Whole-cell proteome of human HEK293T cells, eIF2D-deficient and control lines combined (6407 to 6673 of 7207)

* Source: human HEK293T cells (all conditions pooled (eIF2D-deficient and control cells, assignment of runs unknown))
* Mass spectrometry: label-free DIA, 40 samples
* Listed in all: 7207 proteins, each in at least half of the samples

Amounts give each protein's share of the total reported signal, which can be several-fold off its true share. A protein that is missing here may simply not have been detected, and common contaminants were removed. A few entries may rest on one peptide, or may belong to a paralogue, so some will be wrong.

| gene name | accession | abundance (ppm) | detected in |
| --- | --- | --- | --- |
| SP2 | Q02086 | 3.7 | 38/40 |
| RAB27A | P51159 | 3.7 | 32/40 |
| COBL | O75128 | 3.7 | 40/40 |
| ID3 | Q02535 | 3.7 | 31/40 |
| ASAP2/ASAP1 | O43150 | 3.7 | 40/40 |
| LSM10 | Q969L4 | 3.7 | 40/40 |
| RTTN | Q86VV8 | 3.7 | 39/40 |
| FAM193A | P78312 | 3.6 | 40/40 |
| SDK2 | Q58EX2 | 3.6 | 39/40 |
| PBX3 | P40426 | 3.6 | 37/40 |
| IGSF3 | O75054 | 3.6 | 38/40 |
| PEX7 | O00628 | 3.6 | 30/40 |
| COQ3 | Q9NZJ6 | 3.6 | 40/40 |
| TRAM2 | Q15035 | 3.6 | 39/40 |
| SLC38A10 | Q9HBR0 | 3.6 | 40/40 |
| TAX1BP1 | Q86VP1 | 3.6 | 34/40 |
| SHQ1 | Q6PI26 | 3.6 | 40/40 |
| OXLD1 | Q5BKU9 | 3.6 | 31/40 |
| AGFG2 | O95081 | 3.6 | 39/40 |
| SIK3 | Q9Y2K2 | 3.6 | 39/40 |
| SMUG1 | Q53HV7 | 3.6 | 40/40 |
| PDE8A | O60658 | 3.6 | 35/40 |
| NPAT | Q14207 | 3.6 | 38/40 |
| C6orf47 | O95873 | 3.6 | 40/40 |
| LRRC8E | Q6NSJ5 | 3.6 | 40/40 |
| BRF2 | Q9HAW0 | 3.6 | 40/40 |
| ABCC10 | Q5T3U5 | 3.6 | 38/40 |
| MLF1 | P58340 | 3.6 | 25/40 |
| CIB1 | Q99828 | 3.6 | 35/40 |
| GPAT2 | Q6NUI2 | 3.6 | 40/40 |
| UNK | Q9C0B0 | 3.6 | 40/40 |
| SERINC1 | Q9NRX5 | 3.6 | 40/40 |
| RBM20 | Q5T481 | 3.6 | 34/40 |
| PCDH9 | Q9HC56 | 3.6 | 40/40 |
| KIAA1549 | Q9HCM3 | 3.5 | 40/40 |
| RBPMS | Q93062 | 3.5 | 40/40 |
| SLC29A3 | Q9BZD2 | 3.5 | 40/40 |
| RCHY1 | Q96PM5 | 3.5 | 40/40 |
| RCOR2 | Q8IZ40 | 3.5 | 32/40 |
| AP1AR | Q63HQ0 | 3.5 | 40/40 |
| PGAP1 | Q75T13 | 3.5 | 31/40 |
| ICE1 | Q9Y2F5 | 3.5 | 39/40 |
| FANCA | O15360 | 3.5 | 40/40 |
| C9orf40 | Q8IXQ3 | 3.5 | 35/40 |
| SMIM20 | Q8N5G0 | 3.5 | 38/40 |
| ZNHIT1 | O43257 | 3.5 | 37/40 |
| SIK2 | Q9H0K1 | 3.5 | 38/40 |
| PRKG1 | Q13976 | 3.5 | 35/40 |
| SFMBT1 | Q9UHJ3 | 3.5 | 33/40 |
| NDUFB6 | O95139 | 3.5 | 36/40 |
| COL15A1 | P39059 | 3.5 | 40/40 |
| WDFY3 | Q8IZQ1 | 3.5 | 39/40 |
| SCD5 | Q86SK9 | 3.5 | 39/40 |
| FBXL3 | Q9UKT7 | 3.5 | 40/40 |
| TRIM23 | P36406 | 3.5 | 32/40 |
| ADAT2 | Q7Z6V5 | 3.5 | 40/40 |
| MAP4K3 | Q8IVH8 | 3.5 | 40/40 |
| CACNA1S | Q13698 | 3.4 | 29/40 |
| AKAP11 | Q9UKA4 | 3.4 | 40/40 |
| BMPR1A | P36894 | 3.4 | 30/40 |
| SLC25A27 | O95847 | 3.4 | 39/40 |
| WDR20 | Q8TBZ3 | 3.4 | 37/40 |
| TAF10 | Q12962 | 3.4 | 31/40 |
| MINDY2 | Q8NBR6 | 3.4 | 35/40 |
| STK35 | Q8TDR2 | 3.4 | 35/40 |
| FGF2 | P09038 | 3.4 | 39/40 |
| CEP170B | Q9Y4F5 | 3.4 | 39/40 |
| ZBTB48 | P10074 | 3.4 | 38/40 |
| TMEM181 | Q9P2C4 | 3.4 | 39/40 |
| NPTX1 | Q15818 | 3.4 | 38/40 |
| LRR1 | Q96L50 | 3.4 | 40/40 |
| EN2 | P19622 | 3.4 | 40/40 |
| CYBC1 | Q9BQA9 | 3.4 | 40/40 |
| RSAD1 | Q9HA92 | 3.4 | 40/40 |
| ABHD3 | Q8WU67 | 3.4 | 25/40 |
| RILPL1 | Q5EBL4 | 3.4 | 40/40 |
| TCTN3 | Q6NUS6 | 3.4 | 40/40 |
| NFAT5 | O94916 | 3.4 | 40/40 |
| ARHGAP18 | Q8N392 | 3.4 | 40/40 |
| GDPGP1 | Q6ZNW5 | 3.4 | 40/40 |
| TPST1 | O60507 | 3.4 | 31/40 |
| CBY1 | Q9Y3M2 | 3.4 | 40/40 |
| FPGS | Q05932 | 3.3 | 40/40 |
| DEGS1 | O15121 | 3.3 | 26/40 |
| MSL3 | Q8N5Y2 | 3.3 | 39/40 |
| NAGPA | Q9UK23 | 3.3 | 39/40 |
| LRFN1 | Q9P244 | 3.3 | 37/40 |
| ANKRD50 | Q9ULJ7 | 3.3 | 33/40 |
| NRGN | Q92686 | 3.3 | 40/40 |
| PNKD | Q8N490 | 3.3 | 25/40 |
| UBXN8 | O00124 | 3.3 | 40/40 |
| ZDHHC17 | Q8IUH5 | 3.3 | 39/40 |
| TENM3 | Q9P273 | 3.3 | 34/40 |
| TRIM9 | Q9C026 | 3.3 | 39/40 |
| GPR50 | Q13585 | 3.3 | 31/40 |
| RASEF | Q8IZ41 | 3.3 | 36/40 |
| GABPB1 | Q06547 | 3.3 | 39/40 |
| KIAA1191 | Q96A73 | 3.3 | 37/40 |
| UBE3D | Q7Z6J8 | 3.3 | 40/40 |
| NUS1 | Q96E22 | 3.3 | 38/40 |
| SP9/SP8 | P0CG40 | 3.3 | 28/40 |
| SNUPN | O95149 | 3.3 | 39/40 |
| PMM1 | Q92871 | 3.2 | 37/40 |
| KLHL8 | Q9P2G9 | 3.2 | 35/40 |
| CLDND1 | Q9NY35 | 3.2 | 38/40 |
| ZEB2 | O60315 | 3.2 | 39/40 |
| ARMCX5 | Q6P1M9 | 3.2 | 40/40 |
| TMEM132A | Q24JP5 | 3.2 | 36/40 |
| THAP4 | Q8WY91 | 3.2 | 37/40 |
| RAD9A | Q99638 | 3.2 | 25/40 |
| C2CD2L | O14523 | 3.2 | 40/40 |
| ZMAT5 | Q9UDW3 | 3.2 | 39/40 |
| SMIM7 | Q9BQ49 | 3.2 | 40/40 |
| DAB2IP/RASAL2 | Q5VWQ8 | 3.2 | 40/40 |
| YAE1 | Q9NRH1 | 3.2 | 37/40 |
| RCCD1 | A6NED2 | 3.2 | 40/40 |
| CLCN3/CLCN5 | P51790 | 3.2 | 39/40 |
| TRMT61B | Q9BVS5 | 3.2 | 40/40 |
| LAMA5 | O15230 | 3.2 | 40/40 |
| ZFP62 | Q8NB50 | 3.2 | 40/40 |
| AKAP10 | O43572 | 3.2 | 38/40 |
| FAAP100 | Q0VG06 | 3.2 | 34/40 |
| MAPDA | Q6DHV7 | 3.2 | 27/40 |
| KIF13B | Q9NQT8 | 3.2 | 37/40 |
| SIPA1L1 | O43166 | 3.2 | 40/40 |
| ANKRD13C | Q8N6S4 | 3.2 | 36/40 |
| CCNDBP1 | O95273 | 3.2 | 40/40 |
| MCUB | Q9NWR8 | 3.2 | 40/40 |
| KANK2 | Q63ZY3 | 3.1 | 20/40 |
| RASSF7 | Q02833 | 3.1 | 40/40 |
| CDT1 | Q9H211 | 3.1 | 21/40 |
| EEF1AKMT4-ECE2 | P0DPD8 | 3.1 | 37/40 |
| FCHSD2 | O94868 | 3.1 | 36/40 |
| FAM86B2/FAM86B1/EEF2KMT | P0C5J1 | 3.1 | 40/40 |
| CMIP | Q8IY22 | 3.1 | 37/40 |
| HYKK | A2RU49 | 3.1 | 34/40 |
| PCNX3 | Q9H6A9 | 3.1 | 40/40 |
| CCNL2 | Q96S94 | 3.1 | 40/40 |
| ZFYVE27 | Q5T4F4 | 3.1 | 37/40 |
| COL6A1 | P12109 | 3.1 | 35/40 |
| KATNAL1 | Q9BW62 | 3.1 | 24/40 |
| ZDHHC13 | Q8IUH4 | 3.1 | 26/40 |
| GPSM1 | Q86YR5 | 3.1 | 39/40 |
| PEDS1 | A5PLL7 | 3.1 | 37/40 |
| NRXN3 | Q9Y4C0 | 3.1 | 33/40 |
| PRKAB2 | O43741 | 3.1 | 40/40 |
| UBE2F | Q969M7 | 3.1 | 40/40 |
| AP4E1 | Q9UPM8 | 3.1 | 39/40 |
| ZBTB40 | Q9NUA8 | 3 | 40/40 |
| CTNNBIP1 | Q9NSA3 | 3 | 34/40 |
| STX2 | P32856 | 3 | 40/40 |
| RFX7 | Q2KHR2 | 3 | 33/40 |
| EEPD1 | Q7L9B9 | 3 | 36/40 |
| RBMS2 | Q15434 | 3 | 38/40 |
| ZMIZ2 | Q8NF64 | 3 | 39/40 |
| UNCX | A6NJT0 | 3 | 23/40 |
| SLC35C1 | Q96A29 | 3 | 33/40 |
| TOMM5 | Q8N4H5 | 3 | 33/40 |
| MARF1 | Q9Y4F3 | 3 | 23/40 |
| SUFU | Q9UMX1 | 3 | 39/40 |
| OTUB2 | Q96DC9 | 3 | 34/40 |
| NAA40 | Q86UY6 | 3 | 33/40 |
| NRP1 | O14786 | 3 | 40/40 |
| BTN2A1 | Q7KYR7 | 3 | 40/40 |
| MORC4 | Q8TE76 | 3 | 40/40 |
| TRIM2 | Q9C040 | 3 | 35/40 |
| SEMA6A | Q9H2E6 | 3 | 36/40 |
| SLC44A2 | Q8IWA5 | 3 | 33/40 |
| TIMM17A | Q99595 | 3 | 40/40 |
| MCUR1 | Q96AQ8 | 3 | 40/40 |
| ACP6 | Q9NPH0 | 3 | 32/40 |
| ATXN7L2 | Q5T6C5 | 3 | 40/40 |
| MKRN1 | Q9UHC7 | 2.9 | 40/40 |
| PRR12 | Q9ULL5 | 2.9 | 40/40 |
| B4GALT1 | P15291 | 2.9 | 40/40 |
| RNF25 | Q96BH1 | 2.9 | 40/40 |
| GATAD1 | Q8WUU5 | 2.9 | 33/40 |
| MAP3K5 | Q99683 | 2.9 | 28/40 |
| SAP18 | O00422 | 2.9 | 40/40 |
| DNAJC5 | Q9H3Z4 | 2.9 | 40/40 |
| CD99 | P14209 | 2.9 | 40/40 |
| ZBTB21 | Q9ULJ3 | 2.9 | 40/40 |
| DHRS3 | O75911 | 2.9 | 36/40 |
| LRP6 | O75581 | 2.9 | 31/40 |
| PIEZO1 | Q92508 | 2.9 | 39/40 |
| ERCC6 | Q03468 | 2.9 | 40/40 |
| FAM83H | Q6ZRV2 | 2.9 | 40/40 |
| COL4A1/COL4A5 | P02462 | 2.9 | 30/40 |
| YY1AP1 | Q9H869 | 2.9 | 40/40 |
| NUMBL | Q9Y6R0 | 2.9 | 40/40 |
| TRIM32 | Q13049 | 2.9 | 40/40 |
| MARCHF7 | Q9H992 | 2.9 | 40/40 |
| PRAME | P78395 | 2.9 | 38/40 |
| ZKSCAN1 | P17029 | 2.9 | 40/40 |
| SENP6 | Q9GZR1 | 2.9 | 36/40 |
| TRAF7 | Q6Q0C0 | 2.9 | 37/40 |
| AEN | Q8WTP8 | 2.9 | 39/40 |
| DPH6 | Q7L8W6 | 2.9 | 38/40 |
| ZNF746 | Q6NUN9 | 2.8 | 34/40 |
| SOX9 | P48436 | 2.8 | 31/40 |
| ACSL6 | Q9UKU0 | 2.8 | 33/40 |
| FAM136A | Q96C01 | 2.8 | 40/40 |
| SIDT2 | Q8NBJ9 | 2.8 | 38/40 |
| ZBTB9 | Q96C00 | 2.8 | 37/40 |
| ARMC2 | Q8NEN0 | 2.8 | 30/40 |
| TNRC6C | Q9HCJ0 | 2.8 | 32/40 |
| ZNF217 | O75362 | 2.8 | 37/40 |
| ARHGEF16 | Q5VV41 | 2.8 | 31/40 |
| LENG9 | Q96B70 | 2.8 | 30/40 |
| NCOA4 | Q13772 | 2.8 | 40/40 |
| ANGEL1 | Q9UNK9 | 2.8 | 40/40 |
| PLEKHO2 | Q8TD55 | 2.8 | 38/40 |
| TM7SF3 | Q9NS93 | 2.8 | 39/40 |
| ZNF384 | Q8TF68 | 2.7 | 30/40 |
| NSUN3 | Q9H649 | 2.7 | 36/40 |
| TMBIM6 | P55061 | 2.7 | 39/40 |
| AREL1 | O15033 | 2.7 | 39/40 |
| HOXA9 | P31269 | 2.7 | 32/40 |
| ZBTB43 | O43298 | 2.7 | 23/40 |
| HECA | Q9UBI9 | 2.7 | 38/40 |
| CEP164 | Q9UPV0 | 2.7 | 35/40 |
| UNC93B1 | Q9H1C4 | 2.7 | 35/40 |
| ZFAND5 | O76080 | 2.7 | 28/40 |
| SNRNP48 | Q6IEG0 | 2.7 | 40/40 |
| MSX2 | P35548 | 2.7 | 39/40 |
| FBXO46 | Q6PJ61 | 2.7 | 39/40 |
| COP1 | Q8NHY2 | 2.7 | 40/40 |
| SPHK2 | Q9NRA0 | 2.7 | 38/40 |
| ATP9A | O75110 | 2.7 | 38/40 |
| PLIN2 | Q99541 | 2.7 | 32/40 |
| UST | Q9Y2C2 | 2.7 | 28/40 |
| REEP1 | Q9H902 | 2.7 | 40/40 |
| DR1 | Q01658 | 2.7 | 34/40 |
| ELF1 | P32519 | 2.7 | 33/40 |
| UBR3 | Q6ZT12 | 2.7 | 32/40 |
| GLCE | O94923 | 2.7 | 39/40 |
| LMBRD1 | Q9NUN5 | 2.6 | 39/40 |
| ARHGAP10 | A1A4S6 | 2.6 | 30/40 |
| RBMXL1 | Q96E39 | 2.6 | 40/40 |
| UMAD1 | C9J7I0 | 2.6 | 40/40 |
| TRMT10A | Q8TBZ6 | 2.6 | 40/40 |
| MID2 | Q9UJV3 | 2.6 | 40/40 |
| SLC9A1 | P19634 | 2.6 | 40/40 |
| EXT2 | Q93063 | 2.6 | 40/40 |
| COX14 | Q96I36 | 2.6 | 20/40 |
| CYLD | Q9NQC7 | 2.6 | 35/40 |
| ERN1 | O75460 | 2.6 | 27/40 |
| HPS5 | Q9UPZ3 | 2.6 | 39/40 |
| GRN | P28799 | 2.6 | 33/40 |
| ZKSCAN4 | Q969J2 | 2.6 | 38/40 |
| SERPINI2/SERPINB1/SERPINB9 | O75830 | 2.6 | 36/40 |
| PIMREG | Q9BSJ6 | 2.6 | 38/40 |
| UQCR10 | Q9UDW1 | 2.6 | 40/40 |
| SEPSECS | Q9HD40 | 2.6 | 22/40 |
| PRDM16 | Q9HAZ2 | 2.6 | 37/40 |
| PHF19 | Q5T6S3 | 2.5 | 33/40 |
| LEPROTL1 | O95214 | 2.5 | 40/40 |
| CCHCR1 | Q8TD31 | 2.5 | 39/40 |
| SLC15A4 | Q8N697 | 2.5 | 40/40 |
| ZRSR2P1/ZRSR2 | Q15695 | 2.5 | 39/40 |
| LAGE3 | Q14657 | 2.5 | 40/40 |
| FAM107B | Q9H098 | 2.5 | 40/40 |
| KANSL2 | Q9H9L4 | 2.5 | 40/40 |
| SYVN1 | Q86TM6 | 2.5 | 36/40 |
| C19orf47 | Q8N9M1 | 2.5 | 40/40 |
| HPSE | Q9Y251 | 2.5 | 32/40 |
| ADGRL1 | O94910 | 2.5 | 37/40 |